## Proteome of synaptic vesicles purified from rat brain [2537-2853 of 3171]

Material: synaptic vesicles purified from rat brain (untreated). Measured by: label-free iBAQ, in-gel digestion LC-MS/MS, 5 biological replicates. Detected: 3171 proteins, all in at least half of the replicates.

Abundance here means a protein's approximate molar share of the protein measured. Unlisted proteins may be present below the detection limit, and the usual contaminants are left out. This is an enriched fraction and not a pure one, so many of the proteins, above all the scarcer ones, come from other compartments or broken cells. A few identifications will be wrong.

gene	protein_name	amount (ppm)	found_in
Cdh10	Cadherin 10	1	4/5
Taok1	Serine/threonine-protein kinase TAO1	1	5/5
Vps13a	Vacuolar protein sorting 13 homolog A	1	5/5
Amt	Aminomethyltransferase	1	4/5
Sntb1	Beta-1-syntrophin	1	5/5
Ptges2	Prostaglandin E synthase 2	1	5/5
Fndc3a	Fibronectin type III domain containing 3a	1	5/5
Mzt2b		1	4/5
Dtna	Dystrobrevin	1	5/5
Grm5	Metabotropic glutamate receptor 5	1	5/5
Slc25a3	Solute carrier family 25 member 3	1	5/5
Eif4e	Eukaryotic translation initiation factor 4E	1	5/5
Nmt2	Glycylpeptide N-tetradecanoyltransferase	1	5/5
Osbpl2	Oxysterol-binding protein	1	5/5
Tdrd7	Tudor domain-containing protein 7	1	4/5
Mrpl19	Large ribosomal subunit protein bL19m	1	4/5
Sntb2	Beta-2-syntrophin	1	5/5
Ace	Angiotensin-converting enzyme	1	5/5
Cit	Citron rho-interacting kinase	0.99	5/5
Idh1	Isocitrate dehydrogenase [NADP] cytoplasmic	0.99	5/5
Eri3	ERI1 exoribonuclease family member 3	0.99	5/5
Uprt		0.99	5/5
Zfr	Zinc finger RNA-binding protein	0.98	3/5
Rabl3		0.98	3/5
Lsm4		0.97	5/5
Eif3b	Eukaryotic translation initiation factor 3 subunit B	0.97	4/5
Hagh	Hydroxyacylglutathione hydrolase, mitochondrial	0.97	5/5
Cacybp	Calcyclin-binding protein	0.96	5/5
Mrpl49	Large ribosomal subunit protein mL49	0.96	5/5
Aig1	Aig1 protein	0.96	3/5
Dusp26	Dual specificity protein phosphatase 26	0.96	4/5
Prcp	Lysosomal Pro-X carboxypeptidase	0.95	4/5
Ktn1	Kinectin 1	0.95	5/5
Pdpk1	3-phosphoinositide-dependent protein kinase 1	0.95	4/5
Fmn2	Formin 2	0.95	4/5
Tmem184c	Transmembrane protein 184C	0.94	5/5
Nkiras2	NFKB inhibitor interacting Ras-like 2	0.94	5/5
Mdga2	MAM domain-containing glycosylphosphatidylinositol anchor protein 2	0.94	5/5
Yes1	Tyrosine-protein kinase Yes	0.94	4/5
Srgap2	SLIT-ROBO Rho GTPase-activating protein 2	0.94	5/5
Wdr35	WD repeat-containing protein 35	0.93	5/5
Bltp2	Ribosomal protein S6 kinase related	0.93	5/5
Mrpl27	Mitochondrial ribosomal protein L27	0.93	5/5
Dip2c	Disco-interacting protein 2 homolog C	0.93	5/5
Nefm	Neurofilament medium polypeptide	0.93	5/5
Prkaca	cAMP-dependent protein kinase catalytic subunit alpha	0.93	3/5
B1WC88	UPF0729 protein C18orf32 homolog	0.92	4/5
Sgsm1	Small G protein signaling modulator 1	0.92	5/5
Elfn1	Extracellular leucine-rich repeat and fibronectin type III domain containing 1	0.92	5/5
Trio	Triple functional domain protein	0.92	5/5
Naca	Naca protein	0.92	3/5
Adcy5	Adenylate cyclase type 5	0.91	5/5
Mrpl4	Large ribosomal subunit protein uL4m	0.91	4/5
Ccm2	CCM2 scaffold protein	0.91	3/5
L2hgdh	L-2-hydroxyglutarate dehydrogenase, mitochondrial	0.9	5/5
Sqle	Squalene monooxygenase	0.9	5/5
Snx18	Sorting nexin	0.9	4/5
Dzank1	Double zinc ribbon and ankyrin repeat-containing protein 1	0.9	5/5
Tufm	Elongation factor Tu, mitochondrial	0.89	5/5
Mlc1	Modulator of VRAC current 1	0.89	5/5
Ctps1	CTP synthase	0.89	5/5
Cops7b	COP9 signalosome subunit 7B	0.89	3/5
Dmwd	non-specific serine/threonine protein kinase	0.89	3/5
Wdr45b	WD repeat domain phosphoinositide-interacting protein 3	0.88	3/5
Dhrs1	Dehydrogenase/reductase SDR family member 1	0.88	4/5
Morn4	MORN repeat-containing protein 4	0.88	4/5
Spry3	Sprouty RTK signaling antagonist 3	0.88	3/5
Ankrd27	Ankyrin repeat domain 27	0.88	3/5
Tiprl	TIP41-like protein	0.88	3/5
Gucy1a2	Guanylate cyclase soluble subunit alpha-2	0.88	3/5
Papss2	3'-phosphoadenosine 5'-phosphosulfate synthase 2	0.88	4/5
Dnal4	Dynein light chain	0.87	4/5
Car10	Carbonic anhydrase-related protein 10	0.87	3/5
Lin7b	Protein lin-7 homolog B	0.86	5/5
Atrn	Attractin	0.85	5/5
Abhd5	1-acylglycerol-3-phosphate O-acyltransferase ABHD5	0.85	4/5
Hecw2	HECT-type E3 ubiquitin transferase	0.85	5/5
Tsn	Translin	0.85	5/5
Ube2m		0.85	5/5
Iqcb1	IQ motif containing B1	0.85	5/5
Api5	Apoptosis inhibitor 5	0.84	3/5
Clpb	Mitochondrial disaggregase	0.84	3/5
Gphn	Gephyrin	0.84	5/5
Q6AY72	UPF0449 protein C19orf25 homolog	0.83	3/5
Dpcd	Protein DPCD	0.83	5/5
Samd9	Sterile alpha motif domain containing 9	0.83	5/5
Snx7	RCG28719	0.82	3/5
Sec14l1	SEC14-like lipid binding 1	0.82	4/5
Ablim2	Actin-binding LIM protein 2	0.82	3/5
Tmem255a	Transmembrane protein 255A	0.82	4/5
Gemin4	Gem (nuclear organelle) associated protein 4	0.82	5/5
Kif3b	Kinesin-like protein	0.81	5/5
Mccc1	Methylcrotonoyl-CoA carboxylase subunit alpha, mitochondrial	0.81	5/5
Camk4	Calcium/calmodulin-dependent protein kinase type IV	0.8	4/5
Srp9	Signal recognition particle 9 kDa protein	0.8	5/5
Bcl2l1	Bcl-2-like protein 1	0.8	4/5
Calb2	Calretinin	0.8	5/5
Plin4	Perilipin 4	0.8	5/5
Nt5dc3	5'-nucleotidase domain containing 3	0.8	4/5
Cstpp1	Centriolar satellite-associated tubulin polyglutamylase complex regulator 1	0.8	5/5
Cpd	Carboxypeptidase D	0.8	5/5
Fam234b	Protein FAM234B	0.79	4/5
Vma12	Vacuolar ATPase assembly protein VMA12	0.79	3/5
Cul2	Cullin 2	0.79	5/5
Git2	ARF GTPase-activating protein GIT2	0.79	4/5
Akr1b1	Aldo-keto reductase family 1 member B1	0.79	5/5
Dop1a	DOP1 leucine zipper like protein A	0.79	5/5
Chmp1a	Charged multivesicular body protein 1A	0.79	5/5
Mast3	non-specific serine/threonine protein kinase	0.78	3/5
Shtn1	Shootin-1	0.78	3/5
Kptn	Kaptin (Actin binding protein) (Predicted), isoform CRA_a	0.78	5/5
Sh3kbp1	SH3 domain-containing kinase-binding protein 1	0.78	3/5
Snx8	Sorting nexin-8	0.78	4/5
Nrp1	Neuropilin-1	0.78	5/5
Dlgap1	Disks large-associated protein 1	0.78	5/5
Hsd17b4	Peroxisomal multifunctional enzyme type 2	0.78	5/5
Slc6a9	Sodium- and chloride-dependent glycine transporter 1	0.77	4/5
Tenm2	Teneurin-2	0.77	5/5
Pcdh9	Protocadherin 9	0.77	5/5
Dapk3	Death-associated protein kinase 3	0.77	5/5
Mrps30	Mitochondrial ribosomal protein S30	0.77	4/5
F7ESR8		0.77	5/5
Sh3bp1	SH3 domain-binding protein 1	0.76	5/5
Eml4	Echinoderm microtubule-associated protein-like 4	0.76	5/5
Nucb1	Nucleobindin-1	0.76	3/5
Sgpl1	Sphingosine-1-phosphate lyase 1	0.76	3/5
Mettl9	Methyltransferase 9, His-X-His N1(pi)-histidine	0.76	5/5
Tmem127		0.76	3/5
Focad	Focadhesin	0.76	5/5
C1h19orf12	Similar to human chromosome 19 open reading frame 12	0.75	3/5
Ptk2b	Protein-tyrosine kinase 2-beta	0.75	5/5
Sdc3	Syndecan-3	0.75	3/5
Ephb2	Receptor protein-tyrosine kinase	0.75	5/5
Sema4b	Semaphorin 4B	0.75	5/5
Mrpl39	Large ribosomal subunit protein mL39	0.75	5/5
Epha5	Ephrin type-A receptor 5	0.75	5/5
Stx4	Syntaxin-4	0.74	5/5
Dennd11	DENN domain-containing protein 11	0.74	3/5
Itga6	Integrin subunit alpha 6	0.74	5/5
Myo1e	Unconventional myosin-Ie	0.74	5/5
AABR07071101.1	Glyceraldehyde-3-phosphate dehydrogenase	0.74	3/5
Pgbd5	PiggyBac transposable element derived 5	0.73	4/5
Hnrnpul2	Heterogeneous nuclear ribonucleoprotein U-like 2	0.73	4/5
Nop58	Nucleolar protein 58	0.73	3/5
Psd	PH and SEC7 domain-containing protein 1	0.73	4/5
Serpini1	Neuroserpin	0.73	4/5
Tiam2	TIAM Rac1 associated GEF 2	0.72	4/5
Mcam	Cell surface glycoprotein MUC18	0.72	5/5
Diablo	Diablo IAP-binding mitochondrial protein	0.72	4/5
Rgs8	Regulator of G-protein signaling 8	0.72	5/5
Pdia4	Protein disulfide-isomerase A4	0.71	3/5
Slc25a14	Brain mitochondrial carrier protein-1	0.71	3/5
Lsm12	LSM12 homolog	0.7	3/5
Pcsk2	Neuroendocrine convertase 2	0.7	4/5
Atp5f1c	ATP synthase F(1) complex subunit gamma, mitochondrial	0.7	4/5
Agap1	Arf-GAP with GTPase, ANK repeat and PH domain-containing protein 1	0.7	4/5
Inpp5f	Inositol polyphosphate-5-phosphatase F	0.7	5/5
Rnf213	Ring finger protein 213	0.69	5/5
Ddx23	RNA helicase	0.69	3/5
Pelo	Protein pelota homolog	0.69	3/5
Lrrc49	Leucine-rich repeat-containing protein 49	0.69	5/5
Ighmbp2	DNA-binding protein SMUBP-2	0.69	4/5
Ccdc88a	Coiled coil domain containing 88A	0.69	4/5
Mvb12b	Multivesicular body subunit 12B	0.68	4/5
Zswim8	Zinc finger, SWIM-type containing 8	0.68	5/5
Arhgef33	Rho guanine nucleotide exchange factor 33	0.68	5/5
Sptb	Spectrin beta chain	0.68	5/5
Arfgef1	Brefeldin A-inhibited guanine nucleotide-exchange protein 1	0.68	5/5
Tbcd	Tubulin-specific chaperone D	0.68	5/5
Nlgn3	Neuroligin-3	0.68	5/5
Oplah	5-oxoprolinase	0.67	5/5
Sec24c	SEC24 homolog C, COPII coat complex component	0.67	5/5
Ccdc115	Vacuolar ATPase assembly protein VMA22	0.67	4/5
Hhatl	Hedgehog acyltransferase-like	0.66	5/5
Atg2b	Autophagy related 2B	0.66	5/5
Taok2	Serine/threonine-protein kinase TAO2	0.66	5/5
Dipk1b	Divergent protein kinase domain 1B	0.66	4/5
Th	Tyrosine 3-monooxygenase	0.66	3/5
Map7d1	MAP7 domain containing 1	0.66	3/5
Anp32b	Acidic leucine-rich nuclear phosphoprotein 32 family member B	0.66	5/5
Cers6	Ceramide synthase 6	0.65	5/5
Ipo9	Importin 9	0.65	4/5
Ift122	Intraflagellar transport protein 122 homolog	0.65	5/5
Crat	Carnitine O-acetyltransferase	0.65	4/5
Cdk5r1	Cyclin-dependent kinase 5 activator 1	0.65	3/5
Irak1	Interleukin-1 receptor-associated kinase 1	0.65	5/5
Nwd2	NACHT and WD repeat domain containing 2	0.65	5/5
Plxdc1	Plexin domain containing 1	0.65	5/5
Eml6	EMAP like 6	0.65	5/5
Sppl2b	Signal peptide peptidase-like 2B	0.64	5/5
Rims2	Regulating synaptic membrane exocytosis protein 2	0.64	5/5
Gabbr1	Gamma-aminobutyric acid type B receptor subunit 1	0.64	5/5
Gaa	Lysosomal alpha-glucosidase	0.64	5/5
Ddx39b/Ddx39a	Spliceosome RNA helicase Ddx39b	0.64	5/5
Hba-a3	Hemoglobin alpha, adult chain 3	0.64	3/5
Myh11	Myosin-11	0.63	5/5
Acvr1	Activin receptor type-1	0.63	4/5
Mrpl48	Mitochondrial ribosomal protein L48	0.63	4/5
Add1	Alpha-adducin	0.63	3/5
Arhgap5	Rho GTPase-activating protein 5	0.63	3/5
Lrrc8a	Volume-regulated anion channel subunit LRRC8A	0.63	4/5
Fbxo27	F-box protein 27	0.63	5/5
Dock5	Dedicator of cytokinesis 5	0.62	5/5
Coq4	Ubiquinone biosynthesis protein COQ4 homolog, mitochondrial	0.62	4/5
Mtarc2	Mitochondrial amidoxime reducing component 2	0.62	3/5
Cnot11	CCR4-NOT transcription complex subunit 11	0.61	3/5
Vgf	Neurosecretory protein VGF	0.61	5/5
Pcsk1n	ProSAAS	0.61	5/5
Ccdc28a	Coiled-coil domain containing 28A	0.61	4/5
Me3	Malic enzyme	0.61	4/5
Stt3b	Dolichyl-diphosphooligosaccharide--protein glycosyltransferase subunit STT3B	0.61	4/5
Armh3	Armadillo-like helical domain containing 3	0.61	4/5
Mycbp2	E3 ubiquitin-protein ligase MYCBP2	0.61	5/5
Slc44a2	Choline transporter-like protein 2	0.61	4/5
Pcca	Propionyl-CoA carboxylase alpha chain, mitochondrial	0.6	5/5
Eif3m	Eukaryotic translation initiation factor 3 subunit M	0.6	4/5
Wipf3	WAS/WASL-interacting protein family member 3	0.6	3/5
Cyth3	Cytohesin-3	0.6	4/5
Tmcc3	Transmembrane and coiled-coil domain family 3	0.59	4/5
Bdh1	D-beta-hydroxybutyrate dehydrogenase, mitochondrial	0.59	5/5
Golga3	Golgin A3	0.59	4/5
Alad	Delta-aminolevulinic acid dehydratase	0.58	5/5
Eif4a2	Eukaryotic initiation factor 4A-II	0.58	3/5
Sdr39u1	Short chain dehydrogenase/reductase family 39U, member 1	0.58	3/5
Eps8	Epidermal growth factor receptor kinase substrate 8	0.58	5/5
Mitd1	MIT domain-containing protein 1	0.58	4/5
Clptm1l	Lipid scramblase CLPTM1L	0.58	3/5
Cntn3	Contactin-3	0.58	5/5
Bub3	BUB3 mitotic checkpoint protein	0.58	3/5
Smpd3	Sphingomyelin phosphodiesterase 3	0.58	4/5
Dgkd	Diacylglycerol kinase	0.57	4/5
Gabbr2	Gamma-aminobutyric acid type B receptor subunit 2	0.57	4/5
Mospd3		0.56	4/5
Scp2	Sterol carrier protein 2	0.56	4/5
Cfh		0.56	5/5
Prex1	Phosphatidylinositol-3,4,5-trisphosphate-dependent Rac exchange factor 1	0.56	5/5
Nudt16	U8 snoRNA-decapping enzyme	0.56	4/5
Ift140	Intraflagellar transport protein 140 homolog	0.56	5/5
Myh4	Myosin-4	0.56	4/5
Mast1	Microtubule-associated serine/threonine-protein kinase 1	0.56	4/5
Rps2-ps42	Small ribosomal subunit protein uS5	0.55	5/5
Agtpbp1	Cytosolic carboxypeptidase 1	0.55	5/5
Efr3b		0.55	4/5
Pfkfb2	6-phosphofructo-2-kinase/fructose-2,6-bisphosphatase 2	0.55	4/5
Ptprk	Protein-tyrosine-phosphatase	0.54	5/5
Dner	Delta and Notch-like epidermal growth factor-related receptor	0.54	4/5
Mrpl38	Large ribosomal subunit protein mL38	0.54	5/5
Strbp	Spermatid perinuclear RNA-binding protein	0.54	3/5
Mybbp1a	Myb-binding protein 1A	0.54	4/5
Rgs17	Regulator of G-protein signaling 17	0.54	3/5
Rdx	Radixin	0.54	5/5
Ephb6	Ephrin type-B receptor 6	0.54	5/5
Uckl1	Uridine-cytidine kinase	0.53	3/5
Gdap1l1	Ganglioside-induced differentiation-associated protein 1-like 1	0.53	5/5
Vezt	Vezatin	0.53	4/5
Mt-co2	Cytochrome c oxidase subunit 2	0.53	4/5
Dlgap4	Disks large-associated protein 4	0.52	4/5
Gramd1a	Protein Aster-A	0.52	4/5
Mdga1	MAM domain-containing glycosylphosphatidylinositol anchor protein 1	0.52	5/5
Fut8	Alpha-(1,6)-fucosyltransferase	0.51	5/5
Vps26a	Vacuolar protein sorting-associated protein 26A	0.51	4/5
C2cd2	C2 calcium-dependent domain containing 2	0.51	3/5
Rapgef2	Rap guanine nucleotide exchange factor 2	0.51	5/5
Aars1	Alanine--tRNA ligase, cytoplasmic	0.51	5/5
Mrps21	Mitochondrial ribosomal protein S21	0.51	4/5
Szt2	SZT2 subunit of KICSTOR complex	0.51	5/5
Cp	Ceruloplasmin	0.5	4/5
Nme3	Nucleoside diphosphate kinase	0.5	3/5
Mrps34	SplA/ryanodine receptor domain and SOCS box containing 3	0.5	4/5
Calcoco1	Calcium-binding and coiled-coil domain-containing protein 1	0.5	4/5
Mrpl23	Large ribosomal subunit protein uL23m	0.5	5/5
Flii	Protein flightless-1 homolog	0.5	5/5
Extl2	Exostosin-like 2	0.5	3/5
Bicd1	BICD cargo adaptor 1	0.5	5/5
Gabra1/Gabra2/Gabra3	Gamma-aminobutyric acid receptor subunit alpha-1	0.5	3/5
Usp20	Ubiquitin carboxyl-terminal hydrolase	0.5	5/5
Dennd5a	DENN domain-containing protein 5A	0.5	3/5
Prr36	Proline rich 36	0.5	3/5
Gmfb	Glia maturation factor beta	0.49	5/5
Hsdl1	Inactive hydroxysteroid dehydrogenase-like protein 1	0.49	5/5
Rgs7bp	Regulator of G-protein signaling 7-binding protein	0.49	3/5
Jakmip1	Janus kinase and microtubule-interacting protein 1	0.49	5/5
Dipk2a	Divergent protein kinase domain 2A	0.49	5/5
Shank3	SH3 and multiple ankyrin repeat domains protein 3	0.48	3/5
Srpk1	SRSF protein kinase 1	0.48	3/5
Mreg	Melanoregulin	0.48	3/5
Mrps25	Small ribosomal subunit protein mS25	0.48	4/5
Polr2b	DNA-directed RNA polymerase	0.48	5/5
Hcn1	Potassium/sodium hyperpolarization-activated cyclic nucleotide-gated channel 1	0.48	4/5
Ldlr	Low-density lipoprotein receptor	0.47	5/5
Myl1	Myosin light chain 1/3, skeletal muscle isoform	0.47	4/5
Psmd5	26S proteasome non-ATPase regulatory subunit 5	0.47	4/5
Trhde	Thyrotropin-releasing hormone-degrading ectoenzyme	0.47	5/5
Podxl2	Podocalyxin-like 2	0.47	3/5
Brinp2	BMP/retinoic acid-inducible neural-specific protein 2	0.47	5/5
Map3k4	Mitogen-activated protein kinase kinase kinase 4	0.47	4/5
Gpld1	Phosphatidylinositol-glycan-specific phospholipase D	0.47	4/5
Ralgapa2	Ral GTPase-activating protein subunit alpha-2	0.47	5/5
Zc3h7b	Zinc finger CCCH-type containing 7B	0.46	5/5
Ltn1	E3 ubiquitin-protein ligase listerin	0.46	5/5
Pigx	GPI alpha-1,4-mannosyltransferase I, stabilizing subunit	0.46	5/5
Carmil2	Capping protein regulator and myosin 1 linker 2	0.46	5/5
Nomo1	Nodal modulator 1	0.46	5/5
Atxn2	Ataxin 2	0.46	4/5
Kcnab1	Voltage-gated potassium channel subunit beta-1	0.46	5/5
Ptpmt1	Phosphatidylglycerophosphatase and protein-tyrosine phosphatase 1	0.45	3/5
Slc25a5	ADP/ATP translocase 2	0.45	5/5
Htra1	Serine protease HTRA1	0.45	5/5
Mcts1	Malignant T-cell-amplified sequence 1	0.45	3/5
Parp14	Poly [ADP-ribose] polymerase	0.45	5/5
Tpbgl		0.45	5/5
Fam89b	Leucine repeat adapter protein 25	0.44	3/5
Hspa1l	Heat shock 70 kDa protein 1-like	0.44	4/5
Srgap3	SLIT-ROBO Rho GTPase-activating protein 3	0.44	5/5
Exosc6	Exosome complex component MTR3	0.44	3/5
Plxnd1	Plexin-D1	0.44	5/5
Hax1	HCLS1-associated protein X-1	0.44	5/5